# Protein FAM200A (FAM200A), Homo sapiens

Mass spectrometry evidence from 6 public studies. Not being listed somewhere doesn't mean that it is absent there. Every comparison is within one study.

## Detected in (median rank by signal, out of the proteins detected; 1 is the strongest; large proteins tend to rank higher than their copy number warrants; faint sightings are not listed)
• HEK293 cells	#7400 of 11000 (1 study)

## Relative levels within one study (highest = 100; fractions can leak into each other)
• MOLT-4 cells 100, SEM cells 90, MOLT-3 cells 84, Kasumi-2 cells 82, down to 697 cells 27

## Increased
• H9 human embryonic stem cells differentiating into induced neurons by NGN2 induction | day 4 vs day 0 of neuronal differentiation | 1.4x (n=2)
• H9 human embryonic stem cells differentiating into induced neurons by NGN2 induction | day 6 vs day 0 of neuronal differentiation | 1.6x (n=2)
• H9 human embryonic stem cells differentiating into induced neurons by NGN2 induction | day 8 vs day 0 of neuronal differentiation | 1.5x (n=2)
• H9 human embryonic stem cells differentiating into induced neurons by NGN2 induction | day 10 vs day 0 of neuronal differentiation | 1.7x (n=2)
• H9 human embryonic stem cells differentiating into induced neurons by NGN2 induction | day 12 vs day 0 of neuronal differentiation | 1.7x (n=2)
• early-stage non-small cell lung cancer tumours | squamous cell carcinoma vs adenocarcinoma | 1.4x (n=32)
• early-stage non-small cell lung cancer tumours | large cell carcinoma vs adenocarcinoma | 1.4x (n=22)

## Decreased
• human SH-SY5Y neuroblastoma cells | differentiation for 10 days vs undifferentiated, wild type | 1.5x (n=3)

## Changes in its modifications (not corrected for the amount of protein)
• S546 phosphorylation (Q8TCP9): human BL-2 Burkitt lymphoma cells | 30 min anti-IgM stimulation vs unstimulated, both with DMSO solvent | 2.5x higher (n=2)